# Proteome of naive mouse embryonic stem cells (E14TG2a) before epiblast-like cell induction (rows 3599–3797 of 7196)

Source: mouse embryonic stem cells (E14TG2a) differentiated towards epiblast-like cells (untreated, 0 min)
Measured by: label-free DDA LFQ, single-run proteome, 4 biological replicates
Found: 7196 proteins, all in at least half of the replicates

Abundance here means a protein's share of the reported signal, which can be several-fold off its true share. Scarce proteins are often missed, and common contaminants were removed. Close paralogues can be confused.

rank	gene name	accession	name	amount (ppm)	detected in
3599	Cnnm2	Q3TWN3	Metal transporter CNNM2	20	4/4
3600	Stk4	Q9JI11	Serine/threonine-protein kinase 4	20	4/4
3601	Gstz1	Q9WVL0	Maleylacetoacetate isomerase	20	4/4
3602	Elmo2	Q8BHL5	Engulfment and cell motility protein 2	20	4/4
3603	Ctdspl2	Q8BG15	CTD small phosphatase-like protein 2	20	4/4
3604	Mlf2	Q99KX1	Myeloid leukemia factor 2	20	4/4
3605	Septin3	Q9Z1S5	Neuronal-specific septin-3	20	4/4
3606	Gm14399	A2ARW8	Predicted gene 14399	20	4/4
3607	Tsc22d1	P62500	TSC22 domain family protein 1	20	4/4
3608	Shroom2	A2ALU4	Protein Shroom2	20	4/4
3609	Flad1	Q8R123	FAD synthase	20	4/4
3610	Tpm1	F8WID5	Tropomyosin 1, alpha	20	4/4
3611	Tipin	Q91WA1	TIMELESS-interacting protein	20	4/4
3612	Inip	Q3TXT3	SOSS complex subunit C	20	3/4
3613	Pacs1	Q8K212	Phosphofurin acidic cluster sorting protein 1	20	4/4
3614	Fam83d	Q9D7I8	Protein FAM83D	20	4/4
3615	Mob1a	Q921Y0	MOB kinase activator 1A	20	4/4
3616	Nckipsd	Q9ESJ4	NCK-interacting protein with SH3 domain	20	4/4
3617	Zfp809	G3X9G7	Zinc finger protein 809	20	4/4
3618	Med14	A2ABV5	Mediator of RNA polymerase II transcription subunit 14	20	4/4
3619	Pdzd11	Q9CZG9	PDZ domain-containing protein 11	20	4/4
3620	Pias4	Q9JM05	E3 SUMO-protein ligase PIAS4	20	4/4
3621	Ptgr2	Q8VDQ1	Prostaglandin reductase 2	20	4/4
3622	Taco1	Q8K0Z7	Translational activator of cytochrome c oxidase 1	20	4/4
3623	Cul4a	Q3TCH7	Cullin-4A	20	4/4
3624	Pop4	Q9CR08	Ribonuclease P protein subunit p29	20	4/4
3625	Kin	Q8K339	DNA/RNA-binding protein KIN17	20	4/4
3626	Rbm33	Q9CXK9	RNA-binding protein 33	20	4/4
3627	Atrip	Q8BMG1	ATR-interacting protein	20	4/4
3628	Sra1	Q80VJ2	Steroid receptor RNA activator 1	20	4/4
3629	Ethe1	Q9DCM0	Persulfide dioxygenase ETHE1, mitochondrial	20	4/4
3630	Ctsc	P97821	Dipeptidyl peptidase 1	20	4/4
3631	Iqcb1	Q8BP00	IQ calmodulin-binding motif-containing protein 1	20	4/4
3632	Efhd2	Q9D8Y0	EF-hand domain-containing protein D2	20	4/4
3633	Arl1	P61211	ADP-ribosylation factor-like protein 1	20	4/4
3634	Lrch2	Q3UMG5	Leucine-rich repeat and calponin homology domain-containing protein 2	20	4/4
3635	Psmg4	P0C7N9	Proteasome assembly chaperone 4	20	4/4
3636	Dyrk1a	Q61214	Dual specificity tyrosine-phosphorylation-regulated kinase 1A	20	4/4
3637	Pex1	Q5BL07	Peroxisomal ATPase PEX1	20	4/4
3638	Arid2	E9Q7E2	AT-rich interactive domain-containing protein 2	20	4/4
3639	Nav1	Q8CH77	Neuron navigator 1	20	4/4
3640	Hdhd2	Q3UGR5	Haloacid dehalogenase-like hydrolase domain-containing protein 2	20	4/4
3641	Znf655	Q9CZP3	Zinc finger protein 655	20	4/4
3642	Vps11	Q91W86	Vacuolar protein sorting-associated protein 11 homolog	20	4/4
3643	Golph3	Q9CRA5	Golgi phosphoprotein 3	20	4/4
3644	Herc2	Q4U2R1	E3 ubiquitin-protein ligase HERC2	20	4/4
3645	Nhsl3	A2A7S8	NHS-like protein 3	20	4/4
3646	Vps45	P97390	Vacuolar protein sorting-associated protein 45	20	4/4
3647	Papss1	Q60967	Bifunctional 3'-phosphoadenosine 5'-phosphosulfate synthase 1	20	4/4
3648	Nbas	E9Q411	Neuroblastoma amplified sequence	20	4/4
3649	Fhip2a	Q8CDM8	FHF complex subunit HOOK interacting protein 2A	20	4/4
3650	Brd9	Q3UQU0	Bromodomain-containing protein 9	20	4/4
3651	Rangrf	Q9JIB0	Ran guanine nucleotide release factor	20	4/4
3652	Necap2	Q9D1J1	Adaptin ear-binding coat-associated protein 2	20	4/4
3653	Cisd2	Q9CQB5	CDGSH iron-sulfur domain-containing protein 2	20	4/4
3654	Mtbp	Q8BJS8	Mdm2-binding protein	19	4/4
3655	Eng	Q63961	Endoglin	19	4/4
3656	Rbp1	Q00915	Retinol-binding protein 1	19	4/4
3657	Setd2	E9Q5F9	Histone-lysine N-methyltransferase SETD2	19	4/4
3658	Brk1	Q91VR8	Protein BRICK1	19	4/4
3659	Capn5	O08688	Calpain-5	19	4/4
3660	FRRS1	Q8K385	Ferric-chelate reductase 1	19	4/4
3661	Rbm45	Q8BHN5	RNA-binding protein 45	19	4/4
3662	Chp1	P61022	Calcineurin B homologous protein 1	19	4/4
3663	Creb1	Q01147	Cyclic AMP-responsive element-binding protein 1	19	4/4
3664	Coasy	Q9DBL7	Bifunctional coenzyme A synthase	19	4/4
3665	Eif1ad15	J3QNT6	Eukaryotic translation initiation factor 4C	19	4/4
3666	Parvb	Q9ES46	Beta-parvin	19	4/4
3667	Fbxl19	Q6PB97	F-box/LRR-repeat protein 19	19	4/4
3668	Diablo	Q9JIQ3	Diablo IAP-binding mitochondrial protein	19	4/4
3669	Abhd11	Q8K4F5	sn-1-specific diacylglycerol lipase ABHD11	19	4/4
3670	Dpm1	O70152	Dolichol-phosphate mannosyltransferase subunit 1	19	4/4
3671	Iqce	Q6PCQ0	IQ domain-containing protein E	19	2/4
3672	Arhgap12	Q8C0D4	Rho GTPase-activating protein 12	19	4/4
3673	Selenoh	Q3UQA7	Selenoprotein H	19	4/4
3674	Ajuba	Q91XC0	LIM domain-containing protein ajuba	19	4/4
3675	Mtmr2	Q9Z2D1	Phosphatidylinositol-3,5-bisphosphate 3-phosphatase MTMR2	19	4/4
3676	Pikfyve	Q9Z1T6	1-phosphatidylinositol 3-phosphate 5-kinase	19	4/4
3677	Tada3	Q8R0L9	Transcriptional adapter 3	19	4/4
3678	L3mbtl2	P59178	Lethal(3)malignant brain tumor-like protein 2	19	4/4
3679	Opa3	Q505D7	Optic atrophy 3 protein homolog	19	4/4
3680	Qprt	Q91X91	Nicotinate-nucleotide pyrophosphorylase [carboxylating]	19	4/4
3681	Mapkbp1	Q6NS57	Mitogen-activated protein kinase-binding protein 1	19	4/4
3682	Zfpl1	Q9DB43	Zinc finger protein-like 1	19	4/4
3683	Cep85	Q8BMK0	Centrosomal protein of 85 kDa	19	4/4
3684	Dnajc24	F7CGC9	DnaJ heat shock protein family (Hsp40) member C24	19	4/4
3685	Coa3	Q9D2R6	Cytochrome c oxidase assembly factor 3 homolog, mitochondrial	19	4/4
3686	Cd38	P56528	ADP-ribosyl cyclase/cyclic ADP-ribose hydrolase 1	19	4/4
3687	Stat1	P42225	Signal transducer and activator of transcription 1	19	4/4
3688	Utp23	Q9CX11	rRNA-processing protein UTP23 homolog	19	4/4
3689	Camk2g	Q923T9	Calcium/calmodulin-dependent protein kinase type II subunit gamma	19	4/4
3690	Mycbp2	Q7TPH6	E3 ubiquitin-protein ligase MYCBP2	19	4/4
3691	Ndufaf2	Q59J78	NADH dehydrogenase [ubiquinone] 1 alpha subcomplex assembly factor 2	19	4/4
3692	Dnajb12	Q9QYI4	DnaJ homolog subfamily B member 12	19	4/4
3693	Wdfy1	E9Q4P1	WD repeat and FYVE domain-containing protein 1	19	4/4
3694	Tmed5	Q9CXE7	Transmembrane emp24 domain-containing protein 5	19	4/4
3695	Rabggtb	P53612	Geranylgeranyl transferase type-2 subunit beta	19	4/4
3696	Rps19bp1	Q8C6B9	Active regulator of SIRT1	19	4/4
3697	Mcat	Q8R3F5	Malonyl-CoA-acyl carrier protein transacylase, mitochondrial	19	4/4
3698	Atad5	Q4QY64	ATPase family AAA domain-containing protein 5	19	4/4
3699	Map3k4	O08648	Mitogen-activated protein kinase kinase kinase 4	19	4/4
3700	Cfap20	Q8BTU1	Cilia- and flagella-associated protein 20	19	4/4
3701	Tm9sf3	Q9ET30	Transmembrane 9 superfamily member 3	19	4/4
3702	Eif4enif1	Q9EST3	Eukaryotic translation initiation factor 4E transporter	19	4/4
3703	Folr1	P35846	Folate receptor alpha	19	4/4
3704	Eps15	P42567	Epidermal growth factor receptor substrate 15	19	4/4
3705	Ncor2	Q9WU42	Nuclear receptor corepressor 2	19	4/4
3706	Slc16a1	P53986	Monocarboxylate transporter 1	19	4/4
3707	Rreb1	Q3UH06	Ras-responsive element-binding protein 1	19	4/4
3708	Vps13d	B1ART1	Vacuolar protein sorting 13D	19	4/4
3709	Nck1	Q99M51	SH2/SH3 adapter protein Nck1	19	4/4
3710	Exoc1	Q5PPR2	Exocyst complex component 1	19	4/4
3711	Cdk6	Q64261	Cyclin-dependent kinase 6	19	4/4
3712	Mtm1	Q9Z2C5	Myotubularin	19	4/4
3713	Tpd52l1	O54818	Tumor protein D53	19	4/4
3714	Chmp7	Q8R1T1	Charged multivesicular body protein 7	19	4/4
3715	Dock5	B2RY04	Dedicator of cytokinesis protein 5	19	4/4
3716	Tbc1d31	Q6NXY1	TBC1 domain family member 31	19	4/4
3717	Zscan21	Q07231	Zinc finger and SCAN domain-containing protein 21	19	4/4
3718	Gpn3	Q9D3W4	GPN-loop GTPase 3	19	4/4
3719	Serpinb9b	Q9DAV6	R86	19	4/4
3720	Sdhaf2	Q8C6I2	Succinate dehydrogenase assembly factor 2, mitochondrial	19	4/4
3721	Fignl1	Q8BPY9	Fidgetin-like protein 1	19	4/4
3722	Mapk8	Q91Y86	Mitogen-activated protein kinase 8	19	4/4
3723	Cbs	Q91WT9	Cystathionine beta-synthase	19	4/4
3724	Crebzf	Q91ZR3	CREB/ATF bZIP transcription factor	19	4/4
3725	Flcn	Q8QZS3	Folliculin	19	4/4
3726	Strn4	P58404	Striatin-4	19	4/4
3727	Cbll1	Q9JIY2	E3 ubiquitin-protein ligase Hakai	18	4/4
3728	St14	P56677	Suppressor of tumorigenicity 14 protein homolog	18	4/4
3729	Prkab1	Q9R078	5'-AMP-activated protein kinase subunit beta-1	18	4/4
3730	Map2	P20357	Microtubule-associated protein 2	18	4/4
3731	Nt5dc3	Q3UHB1	5'-nucleotidase domain-containing protein 3	18	4/4
3732	Peg3	Q3URU2	Paternally-expressed gene 3 protein	18	4/4
3733	Pmf1	Q9CPV5	Polyamine-modulated factor 1	18	4/4
3734	Hgh1	Q8C3I8	Protein HGH1 homolog	18	4/4
3735	Phyhd1	Q9DB26	Phytanoyl-CoA dioxygenase domain-containing protein 1	18	3/4
3736	Ntmt1	Q8R2U4	N-terminal Xaa-Pro-Lys N-methyltransferase 1	18	4/4
3737	Rnf7	Q9WTZ1	RING-box protein 2	18	4/4
3738	Chka	O54804	Choline kinase alpha	18	4/4
3739	Ercc4	Q9QZD4	DNA repair endonuclease XPF	18	4/4
3740	Tbx3	P70324	T-box transcription factor TBX3	18	4/4
3741	Phf23	Q8BSN5	PHD finger protein 23	18	4/4
3742	Hsbp1	Q9CQZ1	Heat shock factor-binding protein 1	18	4/4
3743	Abhd12	Q99LR1	Lysophosphatidylserine lipase ABHD12	18	4/4
3744	Drosha	Q5HZJ0	Ribonuclease 3	18	4/4
3745	Leng8	Q8CBY3	Leukocyte receptor cluster member 8 homolog	18	4/4
3746	Degs1	O09005	Sphingolipid delta(4)-desaturase DES1	18	4/4
3747	Tcl1a	P56280	T-cell leukemia/lymphoma protein 1A	18	4/4
3748	Gab1	Q9QYY0	GRB2-associated-binding protein 1	18	4/4
3749	Ppp3ca	P63328	Protein phosphatase 3 catalytic subunit alpha	18	4/4
3750	Fastkd2	Q922E6	FAST kinase domain-containing protein 2, mitochondrial	18	4/4
3751	Tgs1	Q923W1	Trimethylguanosine synthase	18	4/4
3752	Tubb2a	Q7TMM9	Tubulin beta-2A chain	18	4/4
3753	Xaf1	Q5NBU8	XIAP-associated factor 1	18	4/4
3754	Kdm4c	Q8VCD7	Lysine-specific demethylase 4C	18	4/4
3755	Gins3	Q9CY94	DNA replication complex GINS protein PSF3	18	4/4
3756	Pigt	Q8BXQ2	GPI-anchor transamidase component PIGT	18	4/4
3757	Git2	E9PVA6	GIT ArfGAP 2	18	4/4
3758	Tsen54	Q8C2A2	tRNA-splicing endonuclease subunit Sen54	18	4/4
3759	Pnisr	A2AJT4	Arginine/serine-rich protein PNISR	18	4/4
3760	Rbsn	Q80Y56	Rabenosyn-5	18	4/4
3761	Bin2	D3Z6Q9	Bridging integrator 2	18	4/4
3762	Actr10	Q9QZB7	Actin-related protein 10	18	4/4
3763	Pms1	Q8K119	PMS1 homolog 1, mismatch repair system component	18	4/4
3764	Tdp2	Q9JJX7	Tyrosyl-DNA phosphodiesterase 2	18	4/4
3765	Clp1	Q99LI9	Polyribonucleotide 5'-hydroxyl-kinase Clp1	18	4/4
3766	Rab23	P35288	Ras-related protein Rab-23	18	4/4
3767	Abraxas2	Q3TCJ1	BRISC complex subunit Abraxas 2	18	4/4
3768	Galm	Q8K157	Galactose mutarotase	18	4/4
3769	Polr1g	Q76KJ5	DNA-directed RNA polymerase I subunit RPA34	18	4/4
3770	Itch	Q8C863	E3 ubiquitin-protein ligase Itchy	18	4/4
3771	Fkbp11	Q9D1M7	Peptidyl-prolyl cis-trans isomerase FKBP11	18	4/4
3772	Slc27a4	Q91VE0	Long-chain fatty acid transport protein 4	18	4/4
3773	Wiz	F6ZBR8	Widely-interspaced zinc finger motifs	18	4/4
3774	Cetn3	O35648	Centrin-3	18	4/4
3775	Plbd2	Q3TCN2	Putative phospholipase B-like 2	18	4/4
3776	Dph5	Q9CWQ0	Diphthine methyl ester synthase	18	4/4
3777	Exoc6b	A6H5Z3	Exocyst complex component 6B	18	4/4
3778	Gpatch8	A2A6A1	G patch domain-containing protein 8	18	4/4
3779	Cenpc	P49452	Centromere protein C	18	4/4
3780	Edrf1	Q6GQV7	Erythroid differentiation-related factor 1	18	4/4
3781	Spats2	Q8K1N4	Spermatogenesis-associated serine-rich protein 2	18	4/4
3782	Med27	Q9DB40	Mediator of RNA polymerase II transcription subunit 27	18	4/4
3783	Lamtor3	O88653	Ragulator complex protein LAMTOR3	18	4/4
3784	Abhd16a	Q9Z1Q2	Phosphatidylserine lipase ABHD16A	18	2/4
3785	Aven	Q9D9K3	Cell death regulator Aven	18	4/4
3786	Fech	P22315	Ferrochelatase, mitochondrial	18	4/4
3787	Aff1	O88573	AF4/FMR2 family member 1	18	4/4
3788	Tmed1	Q3V009	Transmembrane emp24 domain-containing protein 1	18	4/4
3789	Tsc2	Q61037	Tuberin	18	4/4
3790	Tex30	Q3TUU5	Testis-expressed protein 30	18	4/4
3791	Plscr1	Q9JJ00	Phospholipid scramblase 1	18	4/4
3792	Rspry1	Q8BVR6	RING finger and SPRY domain-containing protein 1	18	4/4
3793	Mrpl32	Q9DCI9	Large ribosomal subunit protein bL32m	18	4/4
3794	Kifap3	P70188	Kinesin-associated protein 3	18	3/4
3795	Men1	O88559	Menin	18	4/4
3796	Znf593	Q9DB42	Zinc finger protein 593	18	4/4
3797	Chpf	Q6IQX7	Chondroitin sulfate synthase 2	18	3/4